**unconventional myosin-Ic isoform X4 (XP_020923218.1) in Sus scrofa**

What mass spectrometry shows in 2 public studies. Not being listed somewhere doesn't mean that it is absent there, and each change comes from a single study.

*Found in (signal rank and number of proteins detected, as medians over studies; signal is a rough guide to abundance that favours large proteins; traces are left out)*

skeletal muscle (upper arm) | #540 of 1600 (1 study)
skeletal muscle (thigh) | #580 of 1700 (1 study)
heart | #610 of 1700 (1 study)
skeletal muscle | #640 of 1400 (1 study)